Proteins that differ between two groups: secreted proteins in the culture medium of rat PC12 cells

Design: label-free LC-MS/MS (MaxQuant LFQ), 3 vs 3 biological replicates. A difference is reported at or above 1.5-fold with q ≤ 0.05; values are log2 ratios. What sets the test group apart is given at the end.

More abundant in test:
- Alcam CD166 antigen | +3.7, q=0.009
- Pgf Placenta growth factor | +3.4, q=0.009
- Mmp10 Stromelysin-2 | +3.2, q=0.04
- Sytl4 Synaptotagmin-like protein 4 | +3.2, q=0.009
- Ncam1 Neural cell adhesion molecule 1 | +2.8, q=0.01
- Bcam Basal cell adhesion molecule | +2.8, q=0.01
- Lpl Lipoprotein lipase | +2.5, q=0.01
- Clu Clusterin | +2.5, q=0.01
- Btd Biotinidase | +2.3, q=0.01
- Pdcd6ip Programmed cell death 6-interacting protein | +2.3, q=0.01
- B2m Beta-2-microglobulin | +2.3, q=0.009
- Clstn1 Calsyntenin-1 | +2.2, q=0.01
- Cadm4 Cell adhesion molecule 4 | +2.2, q=0.02
- Cp Ceruloplasmin | +2.1, q=0.02
- Tnr Tenascin-R | +2.0, q=0.01
- Nfasc Neurofascin | +2.0, q=0.02
- Ret Proto-oncogene tyrosine-protein kinase receptor Ret | +2.0, q=0.02
- Tagln3 Transgelin-3 | +2.0, q=0.02
- Ptgfrn Prostaglandin F2 receptor negative regulator | +2.0, q=0.02
- Ldlr Low-density lipoprotein receptor | +2.0, q=0.01
- Prnp Major prion protein | +2.0, q=0.02
- Nradd Death domain-containing membrane protein NRADD | +1.9, q=0.05
- Atrn Attractin | +1.9, q=0.03
- Cadm1 Cell adhesion molecule 1 | +1.9, q=0.03
- Ngfr Tumor necrosis factor receptor superfamily member 16 | +1.9, q=0.03
- Itga1 Integrin alpha-1 | +1.9, q=0.03
- Sema5a Semaphorin-5A | +1.9, q=0.03
- Ptprf Receptor-type tyrosine-protein phosphatase F | +1.9, q=0.03
- Unc5c Netrin receptor UNC5C | +1.8, q=0.02
- App Amyloid-beta precursor protein | +1.8, q=0.02
- Cst3 Cystatin-C | +1.8, q=0.03
- Clstn3 Calsyntenin-3 | +1.8, q=0.02
- Cd81 CD81 antigen | +1.8, q=0.01
- Flnc Filamin-C | +1.8, q=0.02
- Aplp2 Amyloid beta precursor like protein 2 | +1.8, q=0.02
- RT1-Aw2 Class I histocompatibility antigen, Non-RT1.A alpha-1 chain | +1.8, q=0.02
- Lsr Lipolysis-stimulated lipoprotein receptor | +1.8, q=0.03
- L1cam Neural cell adhesion molecule L1 | +1.8, q=0.02
- Ctsl Procathepsin L | +1.8, q=0.02
- Agrn Agrin | +1.7, q=0.05
- Negr1 Neuronal growth regulator 1 | +1.7, q=0.02
- Rras Ras-related protein R-Ras | +1.7, q=0.03
- Atp1b3 Sodium/potassium-transporting ATPase subunit beta-3 | +1.7, q=0.04
- Slc29a1 Equilibrative nucleoside transporter 1 | +1.6, q=0.03
- Tmem132a Transmembrane protein 132A | +1.6, q=0.03
- Ezr Ezrin | +1.6, q=0.05
- Hspb1 Heat shock protein beta-1 | +1.6, q=0.02
- Nrxn1 Neurexin-1 | +1.6, q=0.03
- Csrp1 Cysteine and glycine-rich protein 1 | +1.6, q=0.03
- Pacsin2 Protein kinase C and casein kinase substrate in neurons 2 protein | +1.5, q=0.02
- Itgb1 Integrin beta-1 | +1.4, q=0.02
- Sdcbp Syntenin-1 | +1.4, q=0.04
- Myl6 Myosin light polypeptide 6 | +1.4, q=0.03
- Pam Peptidylglycine alpha-amidating monooxygenase | +1.4, q=0.03
- Septin11 Septin-11 | +1.4, q=0.04
- Msn Moesin | +1.4, q=0.02
- Ptprs Receptor-type tyrosine-protein phosphatase S | +1.3, q=0.04
- Dpp7 Dipeptidyl peptidase 2 | +1.3, q=0.04
- Atp6ap2 Renin receptor | +1.3, q=0.05
- Dlg1 Disks large homolog 1 | +1.2, q=0.04

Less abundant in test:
- Etfa Electron transfer flavoprotein subunit alpha, mitochondrial | -3.8, q=0.009
- Idh3a Isocitrate dehydrogenase [NAD] subunit alpha, mitochondrial | -3.6, q=0.01
- Vdac2 Non-selective voltage-gated ion channel VDAC2 | -3.6, q=0.007
- Glud1 Glutamate dehydrogenase 1, mitochondrial | -3.5, q=0.01
- Jup Junction plakoglobin | -3.4, q=0.03
- Rpn1 Dolichyl-diphosphooligosaccharide--protein glycosyltransferase subunit 1 | -3.2, q=0.009
- Hsd17b4 Peroxisomal multifunctional enzyme type 2 | -3.2, q=0.01
- Atp5f1b ATP synthase F(1) complex catalytic subunit beta, mitochondrial | -3.2, q=0.02
- Hk1 Hexokinase-1 | -3.2, q=0.009
- Hspd1 60 kDa heat shock protein, mitochondrial | -3.1, q=0.01
- Pdhb Pyruvate dehydrogenase E1 component subunit beta, mitochondrial | -2.9, q=0.02
- Esyt1 Extended synaptotagmin-1 | -2.7, q=0.009
- Aco2 Aconitate hydratase, mitochondrial | -2.7, q=0.01
- Uqcrc2 Cytochrome b-c1 complex subunit 2, mitochondrial | -2.6, q=0.02
- Dld Dihydrolipoyl dehydrogenase, mitochondrial | -2.6, q=0.009
- Aldh3a2 Aldehyde dehydrogenase family 3 member A2 | -2.6, q=0.02
- Atp5f1a ATP synthase F(1) complex subunit alpha, mitochondrial | -2.6, q=0.01
- Vdac1 Non-selective voltage-gated ion channel VDAC1 | -2.5, q=0.01
- Hnrnpm Heterogeneous nuclear ribonucleoprotein M | -2.5, q=0.01
- Tufm Elongation factor Tu, mitochondrial | -2.5, q=0.03
- P56571 ES1 protein homolog, mitochondrial | -2.5, q=0.04
- Hspa9 Stress-70 protein, mitochondrial | -2.5, q=0.01
- Pc Pyruvate carboxylase, mitochondrial | -2.4, q=0.02
- H3-3b Histone H3.1 | -2.4, q=0.009
- Hnrnpa2b1 Heterogeneous nuclear ribonucleoproteins A2/B1 | -2.4, q=0.04
- Hnrnpa1 Heterogeneous nuclear ribonucleoprotein A1 | -2.4, q=0.02
- Rps3 Small ribosomal subunit protein uS3 | -2.3, q=0.02
- Cs Citrate synthase, mitochondrial | -2.2, q=0.02
- Trim28 Transcription intermediary factor 1-beta | -2.2, q=0.01
- Atp6v0a1 V-type proton ATPase 116 kDa subunit a 1 | -2.2, q=0.02
- C1qbp Complement component 1 Q subcomponent-binding protein, mitochondrial | -2.2, q=0.02
- Prph Peripherin | -2.2, q=0.03
- Hyou1 Hypoxia up-regulated protein 1 | -2.1, q=0.02
- Rps11 Small ribosomal subunit protein uS17 | -2.1, q=0.01
- Rack1 Small ribosomal subunit protein RACK1 | -2.1, q=0.01
- Hnrnph1 Heterogeneous nuclear ribonucleoprotein H | -2.1, q=0.02
- Pdha1 Pyruvate dehydrogenase E1 component subunit alpha, somatic form, mitochondrial | -2.1, q=0.04
- Rpsa Small ribosomal subunit protein uS2 | -2.1, q=0.01
- H2bc1 Histone H2B type 1 | -2.0, q=0.03
- Got2 Aspartate aminotransferase, mitochondrial | -2.0, q=0.01
- Rps14 Small ribosomal subunit protein uS11 | -2.0, q=0.02
- Srsf2 Serine/arginine-rich splicing factor 2 | -2.0, q=0.03
- Sod2 Superoxide dismutase [Mn], mitochondrial | -2.0, q=0.03
- Rps20 Small ribosomal subunit protein uS10 | -2.0, q=0.01
- Hspe1 10 kDa heat shock protein, mitochondrial | -1.9, q=0.05
- Etfb Electron transfer flavoprotein subunit beta | -1.9, q=0.03
- Rplp0 Large ribosomal subunit protein uL10 | -1.9, q=0.04
- Ntn1 Netrin-1 | -1.9, q=0.03
- Mdh2 Malate dehydrogenase, mitochondrial | -1.8, q=0.02
- Ina Alpha-internexin | -1.8, q=0.04
- Nefl Neurofilament light polypeptide | -1.8, q=0.01
- Nefm Neurofilament medium polypeptide | -1.7, q=0.01
- Purb Transcriptional regulator protein Pur-beta | -1.7, q=0.04
- Npm1 Nucleophosmin | -1.7, q=0.03
- Apex1 DNA repair nuclease/redox regulator APEX1 | -1.7, q=0.03
- Lmna Prelamin-A/C | -1.7, q=0.03
- Hsp90b1 Endoplasmin | -1.7, q=0.03
- Gstp1 Glutathione S-transferase P | -1.6, q=0.03
- Hnrnpu Heterogeneous nuclear ribonucleoprotein U | -1.6, q=0.04
- Copg1 Coatomer subunit gamma-1 | -1.6, q=0.04
- Pdia3 Protein disulfide-isomerase A3 | -1.5, q=0.02
- Calr Calreticulin | -1.5, q=0.03
- Rpl18a Large ribosomal subunit protein eL20 | -1.5, q=0.03
- Tubb5 Tubulin beta-5 chain | -1.4, q=0.03
- P4hb Protein disulfide-isomerase | -1.4, q=0.03
- Pgrmc1 Membrane-associated progesterone receptor component 1 | -1.4, q=0.03
- Copb1 Coatomer subunit beta | -1.3, q=0.03
- Psmc3 26S proteasome regulatory subunit 6A | -1.3, q=0.04
- Mvp Major vault protein | -1.3, q=0.04
- Taldo1 Transaldolase | -1.3, q=0.04
- Rpl18 Large ribosomal subunit protein eL18 | -1.3, q=0.03
- Ddx39b Spliceosome RNA helicase Ddx39b | -1.2, q=0.04

What differed: VAMP7 knockout vs wild type. VAMP7 (also called TI-VAMP) is a SNARE protein that mediates fusion of late endosomal and lysosomal-type vesicles with the plasma membrane and has been linked to both neurite outgrowth and autophagy. Proteins released into the medium by rat PC12 pheochromocytoma cells lacking VAMP7 were compared with those released by wild-type PC12 cells, to see which secreted material depends on VAMP7, including proteins leaving the cell by unconventional, autophagy-related routes.

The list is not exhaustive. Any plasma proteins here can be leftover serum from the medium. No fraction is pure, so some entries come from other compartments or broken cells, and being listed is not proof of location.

Proteins falling in the knockout medium are dominated by mitochondrial matrix and membrane proteins, among them TCA-cycle enzymes, ATP synthase subunits, VDAC1 and VDAC2 and mitochondrial chaperones, together with histones and RNA-binding proteins. Rising proteins are mostly cell-surface adhesion and receptor molecules such as ALCAM, NCAM1, BCAM, CADM1, CADM4 and neurofascin, whose extracellular domains are often shed into the medium. Because the knockout is a separately derived cell line and intracellular proteins in medium can also come from lysed cells, part of the difference may reflect clonal variation or differences in cell damage rather than VAMP7 loss alone.